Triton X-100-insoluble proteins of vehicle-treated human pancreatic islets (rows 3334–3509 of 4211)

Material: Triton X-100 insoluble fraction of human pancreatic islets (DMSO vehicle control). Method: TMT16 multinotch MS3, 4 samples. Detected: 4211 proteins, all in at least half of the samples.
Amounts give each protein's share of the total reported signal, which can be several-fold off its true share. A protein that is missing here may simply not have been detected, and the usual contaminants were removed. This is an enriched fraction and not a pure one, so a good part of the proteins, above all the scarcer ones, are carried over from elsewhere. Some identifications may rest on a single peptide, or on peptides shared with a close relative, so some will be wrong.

Rank	Gene	Accession	Protein	Abundance (ppm)	Known location
3334	AP1S2	P56377	AP-1 complex subunit sigma-2	4.8	Golgi and cytoplasmic vesicle membrane
3335	RHBDD2	Q6NTF9	Rhomboid domain-containing protein 2	4.8	Golgi
3336	GPRASP2	Q96D09	G-protein coupled receptor-associated sorting protein 2	4.8	
3337	ZCRB1	Q8TBF4	Zinc finger CCHC-type and RNA-binding motif-containing protein 1	4.8	nucleus and nucleoplasm
3338	KYAT3	Q6YP21	Kynurenine--oxoglutarate transaminase 3	4.8	
3339	SELENOI	Q9C0D9	Ethanolaminephosphotransferase 1	4.8	endoplasmic reticulum
3340	DHRS13	Q6UX07	Dehydrogenase/reductase SDR family member 13	4.8	secreted
3341	FBXO38	Q6PIJ6	F-box only protein 38	4.8	cytoplasm and cytosol
3342	LRRC47	Q8N1G4	Leucine-rich repeat-containing protein 47	4.8	
3343	CEP131	Q9UPN4	Centrosomal protein of 131 kDa	4.7	cytoplasm and cytoskeleton
3344	HAUS8	Q9BT25	HAUS augmin-like complex subunit 8	4.7	cytoplasm and cytoskeleton
3345	MRPL37	Q9BZE1	Large ribosomal subunit protein mL37	4.7	mitochondrion
3346	ZFP36L1	Q07352	mRNA decay activator protein ZFP36L1	4.7	nucleus and cytoplasm
3347	ZFPL1	O95159	Zinc finger protein-like 1	4.7	Golgi
3348	PHLDB3	Q6NSJ2	Pleckstrin homology-like domain family B member 3	4.7	
3349	ZBTB7A	O95365	Zinc finger and BTB domain-containing protein 7A	4.7	nucleus
3350	RAB3GAP1	Q15042	Rab3 GTPase-activating protein catalytic subunit	4.7	cytoplasm and endoplasmic reticulum
3351	B4GALT3	O60512	Beta-1,4-galactosyltransferase 3	4.7	Golgi
3352	CIR1	Q86X95	Corepressor interacting with RBPJ 1	4.7	nucleus and cytoplasm
3353	DDAH2	O95865	Putative hydrolase DDAH2	4.7	cytoplasm and mitochondrion
3354	DYRK1A	Q13627	Dual specificity tyrosine-phosphorylation-regulated kinase 1A	4.7	nucleus
3355	UBAC2	Q8NBM4	Ubiquitin-associated domain-containing protein 2	4.7	endoplasmic reticulum
3356	ELOF1	P60002	Transcription elongation factor 1 homolog	4.6	nucleus and chromosome
3357	GAL3ST1	Q99999	Galactosylceramide sulfotransferase	4.6	Golgi
3358	SORD	Q00796	Sorbitol dehydrogenase	4.6	mitochondrion and cell projection
3359	IGKC	P01834	Immunoglobulin kappa constant	4.6	secreted and cell membrane
3360	KRTCAP2	Q8N6L1	Dolichyl-diphosphooligosaccharide--protein glycosyltransferase subunit KCP2	4.6	endoplasmic reticulum
3361	C2CD5	Q86YS7	C2 domain-containing protein 5	4.6	cytoplasmic vesicle membrane and cytoplasm
3362	METAP1	P53582	Methionine aminopeptidase 1	4.6	cytoplasm
3363	RBPMS	Q93062	RNA-binding protein with multiple splicing	4.6	nucleus and cytoplasm
3364	TRMT1L	Q7Z2T5	tRNA (guanine(27)-N(2))-dimethyltransferase	4.6	nucleus and nucleolus
3365	GLO1	Q04760	Lactoylglutathione lyase	4.6	
3366	UMPS	P11172	Uridine 5'-monophosphate synthase	4.6	
3367	STX4	Q12846	Syntaxin-4	4.6	cell membrane and cell projection
3368	TNRC6B	Q9UPQ9	Trinucleotide repeat-containing gene 6B protein	4.6	cytoplasm and p-body
3369	UBAP2	Q5T6F2	Ubiquitin-associated protein 2	4.6	nucleus and chromosome
3370	ANGPTL4	Q9BY76	Angiopoietin-related protein 4	4.6	secreted and extracellular space
3371	BRK1	Q8WUW1	Protein BRICK1	4.6	cytoplasm and cytoskeleton
3372	FNBP1L	Q5T0N5	Formin-binding protein 1-like	4.6	cytoplasm and cytoskeleton
3373	MPND	Q8N594	MPN domain-containing protein	4.6	
3374	SS18L1	O75177	Calcium-responsive transactivator	4.5	nucleus and chromosome
3375	LRRC45	Q96CN5	Leucine-rich repeat-containing protein 45	4.5	cytoplasm and cytoskeleton
3376	PRMT5	O14744	Protein arginine N-methyltransferase 5	4.5	cytoplasm and nucleus
3377	USP14	P54578	Ubiquitin carboxyl-terminal hydrolase 14	4.5	cytoplasm and cell membrane
3378	KIN	O60870	DNA/RNA-binding protein KIN17	4.5	nucleus and cytoplasm
3379	NDUFC2	O95298	NADH dehydrogenase [ubiquinone] 1 subunit C2	4.5	mitochondrion
3380	NECAP2	Q9NVZ3	Adaptin ear-binding coat-associated protein 2	4.5	cytoplasmic vesicle and clathrin-coated vesicle membrane
3381	NMES1	Q9C002	Normal mucosa of esophagus-specific gene 1 protein	4.5	nucleus
3382	PODXL	O00592	Podocalyxin	4.5	apical cell membrane and cell projection
3383	DNAJC6	O75061	Auxilin	4.5	cytoplasmic vesicle and clathrin-coated vesicle
3384	ZW10	O43264	Centromere/kinetochore protein zw10 homolog	4.5	cytoplasm and endoplasmic reticulum
3385	NIBAN1	Q9BZQ8	Protein Niban 1	4.5	cytoplasm and membrane
3386	TAF11	Q15544	Transcription initiation factor TFIID subunit 11	4.4	nucleus
3387	LBR	Q14739	Delta(14)-sterol reductase LBR	4.4	nucleus and endoplasmic reticulum
3388	COPS7A	Q9UBW8	COP9 signalosome complex subunit 7a	4.4	cytoplasm and nucleus
3389	TRIM46	Q7Z4K8	Tripartite motif-containing protein 46	4.4	cell projection and axon
3390	NDUFB6	O95139	NADH dehydrogenase [ubiquinone] 1 beta subcomplex subunit 6	4.4	mitochondrion
3391	PIAS1	O75925	E3 SUMO-protein ligase PIAS1	4.4	nucleus and pml body
3392	HMBOX1	Q6NT76	Homeobox-containing protein 1	4.4	nucleus and cytoplasm
3393	NSUN5	Q96P11	28S rRNA (cytosine-C(5))-methyltransferase	4.4	nucleus and nucleolus
3394	NDUFA3	O95167	NADH dehydrogenase [ubiquinone] 1 alpha subcomplex subunit 3	4.4	mitochondrion
3395	PEAK1	Q9H792	Inactive tyrosine-protein kinase PEAK1	4.4	cytoplasm and cytoskeleton
3396	PTPN11	Q06124	Tyrosine-protein phosphatase non-receptor type 11	4.4	cytoplasm and nucleus
3397	POLD3	Q15054	DNA polymerase delta subunit 3	4.4	cytoplasm and nucleus
3398	DCTN3	O75935	Dynactin subunit 3	4.3	cytoplasm and cytoskeleton
3399	APOM	O95445	Apolipoprotein M	4.3	secreted
3400	USP6NL	Q92738	USP6 N-terminal-like protein	4.3	Golgi and cytoplasmic vesicle
3401	SCAF8	Q9UPN6	SR-related and CTD-associated factor 8	4.3	nucleus
3402	MRPL38	Q96DV4	Large ribosomal subunit protein mL38	4.3	mitochondrion
3403	AFG2B	Q9BVQ7	ATPase family gene 2 protein homolog B	4.3	cytoplasm and cytoskeleton
3404	PMVK	Q15126	Phosphomevalonate kinase	4.3	cytoplasm and cytosol
3405	RFC2	P35250	Replication factor C subunit 2	4.3	nucleus
3406	PODN	Q7Z5L7	Podocan	4.3	secreted and extracellular space
3407	BRD8	Q9H0E9	Bromodomain-containing protein 8	4.3	nucleus
3408	LAMA3	Q16787	Laminin subunit alpha-3	4.3	secreted and extracellular space
3409	CLK4	Q9HAZ1	Dual specificity protein kinase CLK4	4.3	nucleus
3410	DGCR8	Q8WYQ5	Microprocessor complex subunit DGCR8	4.3	nucleus and nucleolus
3411	DCTN4	Q9UJW0	Dynactin subunit 4	4.3	cytoplasm and cytoskeleton
3412	IGHA1	P01876	Immunoglobulin heavy constant alpha 1	4.3	secreted and cell membrane
3413	MCTS1	Q9ULC4	Malignant T-cell-amplified sequence 1	4.3	cytoplasm
3414	PDAP1	Q13442	28 kDa heat- and acid-stable phosphoprotein	4.3	
3415	MMP1	P03956	Interstitial collagenase	4.3	secreted and extracellular space
3416	GGCT	O75223	Gamma-glutamylcyclotransferase	4.2	
3417	DTYMK	P23919	Thymidylate kinase	4.2	
3418	LYRM7	Q5U5X0	Complex III assembly factor LYRM7	4.2	mitochondrion
3419	BCL7B	Q9BQE9	B-cell CLL/lymphoma 7 protein family member B	4.2	
3420	PTEN	P60484	Phosphatidylinositol 3,4,5-trisphosphate 3-phosphatase and dual-specificity protein phosphatase PTEN	4.2	cytoplasm and nucleus
3421	ICE1	Q9Y2F5	Little elongation complex subunit 1	4.2	nucleus and cajal body
3422	MAFA	Q8NHW3	Transcription factor MafA	4.2	nucleus
3423	GBE1	Q04446	1,4-alpha-glucan-branching enzyme	4.2	
3424	ARMC1	Q9NVT9	Armadillo repeat-containing protein 1	4.2	cytoplasm and mitochondrion
3425	CYCS	P99999	Cytochrome c	4.2	mitochondrion
3426	MSH2	P43246	DNA mismatch repair protein Msh2	4.2	nucleus and chromosome
3427	YTHDF1	Q9BYJ9	YTH domain-containing family protein 1	4.1	cytoplasm and p-body
3428	SMDT1	Q9H4I9	Essential MCU regulator, mitochondrial	4.1	mitochondrion
3429	STARD10	Q9Y365	START domain-containing protein 10	4.1	cell projection and cilium
3430	EFHD1	Q9BUP0	EF-hand domain-containing protein D1	4.1	mitochondrion
3431	ITSN2	Q9NZM3	Intersectin-2	4.1	cytoplasm
3432	GSTZ1	O43708	Maleylacetoacetate isomerase	4.1	cytoplasm
3433	SUV39H2	Q9H5I1	Histone-lysine N-methyltransferase SUV39H2	4.1	nucleus and chromosome
3434	CUL1	Q13616	Cullin-1	4.1	
3435	DCP1A	Q9NPI6	mRNA-decapping enzyme 1A	4.1	cytoplasm and p-body
3436	ALG11	Q2TAA5	GDP-Man:Man(3)GlcNAc(2)-PP-Dol alpha-1,2-mannosyltransferase	4	endoplasmic reticulum
3437	LNPK	Q9C0E8	Endoplasmic reticulum junction formation protein lunapark	4	endoplasmic reticulum
3438	PRCC	Q92733	Proline-rich protein PRCC	4	nucleus
3439	CCN1	O00622	CCN family member 1	4	secreted
3440	DCAF8	Q5TAQ9	DDB1- and CUL4-associated factor 8	4	nucleus and cytoplasm
3441	CLK3	P49761	Dual specificity protein kinase CLK3	4	nucleus and cytoplasm
3442	PPP1R7	Q15435	Protein phosphatase 1 regulatory subunit 7	4	nucleus
3443	APOC3	P02656	Apolipoprotein C-III	4	secreted
3444	FBXO11	Q86XK2	F-box only protein 11	4	nucleus and chromosome
3445	TPPP	O94811	Tubulin polymerization-promoting protein	4	Golgi and cytoplasm
3446	FXYD2	P54710	Sodium/potassium-transporting ATPase subunit gamma	4	membrane
3447	FIBP	O43427	Acidic fibroblast growth factor intracellular-binding protein	4	nucleus and endomembrane system
3448	MRPS35	P82673	Small ribosomal subunit protein mS35	4	mitochondrion
3449	ATP2B4	P23634	Plasma membrane calcium-transporting ATPase 4	4	cell membrane and cell projection
3450	ATL2	Q8NHH9	Atlastin-2	3.9	endoplasmic reticulum
3451	CLC	Q05315	Galectin-10	3.9	cytoplasm and cytosol
3452	ELL2	O00472	RNA polymerase II elongation factor ELL2	3.9	nucleus
3453	IGFALS	P35858	Insulin-like growth factor-binding protein complex acid labile subunit	3.9	secreted and extracellular space
3454	BROX	Q5VW32	BRO1 domain-containing protein BROX	3.9	nucleus
3455	PALS1	Q8N3R9	Protein PALS1	3.8	Golgi and cell membrane
3456	SAR1B	Q9Y6B6	Small COPII coat GTPase SAR1B	3.8	endoplasmic reticulum and Golgi
3457	MRPS33	Q9Y291	Small ribosomal subunit protein mS33	3.8	mitochondrion
3458	PYCR3	Q53H96	Pyrroline-5-carboxylate reductase 3	3.8	cytoplasm
3459	SEMA7A	O75326	Semaphorin-7A	3.8	cell membrane
3460	NRXN1	Q9ULB1	Neurexin-1	3.8	presynaptic cell membrane
3461	MRPL17	Q9NRX2	Large ribosomal subunit protein bL17m	3.8	mitochondrion
3462	MED18	Q9BUE0	Mediator of RNA polymerase II transcription subunit 18	3.8	nucleus
3463	PCGF6	Q9BYE7	Polycomb group RING finger protein 6	3.8	nucleus
3464	DDX60	Q8IY21	Probable ATP-dependent RNA helicase DDX60	3.8	cytoplasm
3465	VPS41	P49754	Vacuolar protein sorting-associated protein 41 homolog	3.8	endosome membrane and late endosome membrane
3466	H3C15	Q71DI3	Histone H3.2	3.7	nucleus and chromosome
3467	OARD1	Q9Y530	ADP-ribose glycohydrolase OARD1	3.7	nucleus and nucleoplasm
3468	SYNE4	Q8N205	Nesprin-4	3.7	nucleus
3469	DBP	Q10586	D site-binding protein	3.7	nucleus
3470	MICALL2	Q8IY33	MICAL-like protein 2	3.7	cell membrane and cell junction
3471	WDR7	Q9Y4E6	WD repeat-containing protein 7	3.7	
3472	NFIA	Q12857	Nuclear factor 1 A-type	3.7	nucleus
3473	HYCC2	Q8IXS8	Hyccin 2	3.7	cytoplasm and cytosol
3474	MRPL39	Q9NYK5	Large ribosomal subunit protein mL39	3.7	mitochondrion
3475	RPP25	Q9BUL9	Ribonuclease P protein subunit p25	3.7	nucleus and nucleolus
3476	WDR37	Q9Y2I8	WD repeat-containing protein 37	3.7	cytoplasm and nucleus
3477	TYK2	P29597	Non-receptor tyrosine-protein kinase TYK2	3.7	
3478	GMPS	P49915	GMP synthase [glutamine-hydrolyzing]	3.7	cytoplasm and cytosol
3479	MGP	P08493	Matrix Gla protein	3.7	secreted
3480	TFE3	P19532	Transcription factor E3	3.7	cytoplasm and cytosol
3481	QSOX2	Q6ZRP7	Sulfhydryl oxidase 2	3.6	membrane and secreted
3482	CRELD1	Q96HD1	Protein disulfide isomerase CRELD1	3.6	membrane
3483	SCML2	Q9UQR0	Sex comb on midleg-like protein 2	3.6	nucleus
3484	NPLOC4	Q8TAT6	Nuclear protein localization protein 4 homolog	3.6	cytoplasm and cytosol
3485	EARS2	Q5JPH6	Nondiscriminating glutamyl-tRNA synthetase EARS2, mitochondrial	3.6	mitochondrion
3486	RHOB	P62745	Rho-related GTP-binding protein RhoB	3.6	late endosome membrane and cell membrane
3487	ERO1A	Q96HE7	ERO1-like protein alpha	3.6	endoplasmic reticulum and Golgi
3488	RAB24	Q969Q5	Ras-related protein Rab-24	3.6	cytoplasm and cytosol
3489	ZCCHC10	Q8TBK6	Zinc finger CCHC domain-containing protein 10	3.6	
3490	PGM3	O95394	Phosphoacetylglucosamine mutase	3.6	
3491	GOLIM4	O00461	Golgi integral membrane protein 4	3.6	Golgi and endosome membrane
3492	TAF9	Q16594	Transcription initiation factor TFIID subunit 9	3.5	nucleus
3493	NENF	Q9UMX5	Neudesin	3.5	secreted and extracellular space
3494	ICE2	Q659A1	Little elongation complex subunit 2	3.5	nucleus
3495	RFC5	P40937	Replication factor C subunit 5	3.5	nucleus
3496	DDR1	Q08345	Epithelial discoidin domain-containing receptor 1	3.5	cell membrane and secreted
3497	TDRD3	Q9H7E2	Tudor domain-containing protein 3	3.5	cytoplasm and nucleus
3498	C17orf75	Q9HAS0	Protein Njmu-R1	3.5	Golgi and cytoplasmic vesicle
3499	NELFE	P18615	Negative elongation factor E	3.5	nucleus and chromosome
3500	ZNF516	Q92618	Zinc finger protein 516	3.5	nucleus
3501	RELA	Q04206	Transcription factor p65	3.5	nucleus and cytoplasm
3502	RALBP1	Q15311	RalA-binding protein 1	3.5	cell membrane and cytoplasm
3503	MRPL34	Q9BQ48	Large ribosomal subunit protein bL34m	3.5	mitochondrion
3504	SP2	Q02086	Transcription factor Sp2	3.5	nucleus
3505	USP54	Q70EL1	Ubiquitin carboxyl-terminal hydrolase 54	3.5	
3506	PRKAR2B	P31323	cAMP-dependent protein kinase type II-beta regulatory subunit	3.4	cytoplasm and cell membrane
3507	NCOR1	O75376	Nuclear receptor corepressor 1	3.4	nucleus
3508	NUBP1	P53384	Cytosolic Fe-S cluster assembly factor NUBP1	3.4	cytoplasm and nucleus
3509	MRPS6	P82932	Small ribosomal subunit protein bS6m	3.4	mitochondrion